## Metabolites identified in pooled tissues of the tung tree (Vernicia fordii)

Vernicia fordii, the tung tree, is a member of the spurge family (Euphorbiaceae) grown mainly for its seed oil, which is rich in the conjugated fatty acid eleostearic acid. Extracts from several of its tissues were pooled and analysed by liquid chromatography with tandem mass spectrometry. Compounds were named by matching fragment spectra to reference libraries, so the list is short and covers only part of the metabolome.

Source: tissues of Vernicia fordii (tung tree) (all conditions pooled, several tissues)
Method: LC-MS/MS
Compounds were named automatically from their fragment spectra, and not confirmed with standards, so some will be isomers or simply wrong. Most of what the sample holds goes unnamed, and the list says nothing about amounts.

3,4,5-Trimethoxyphenol
3,4-Di-O-galloylquinic acid
4-p-Coumaroylquinic acid
5'-Methylthioadenosine
Afzelechin
Caffeoylquinic acid
Chebulic acid
Choline
Cryptochlorogenic acid
Ellagic acid
Epigallocatechin
Gallic acid
gamma-Glutamylcysteine
Glutamic acid
Glutamine
Isofraxidin
Lyoniresinol
Methyl gallate
Moluccanin
N6-Threonylcarbamoyladenosine
Phloretin
Phosphocholine
Pinocembrin
Proline
Tryptophan

Many of the named compounds come from the gallic acid branch of phenolic metabolism, including gallic acid, methyl gallate, a di-galloylquinic acid, ellagic acid and chebulic acid, the building blocks of hydrolysable tannins. Several caffeoyl- and coumaroylquinic acid isomers from the chlorogenic acid family also appear, alongside flavan-3-ols, the coumarin isofraxidin and the coumarinolignoid moluccanin, previously reported from a related Euphorbiaceae tree. Each name rests on a library match in a single run of mixed tissues, so individual assignments, especially among isomers, should be treated as tentative.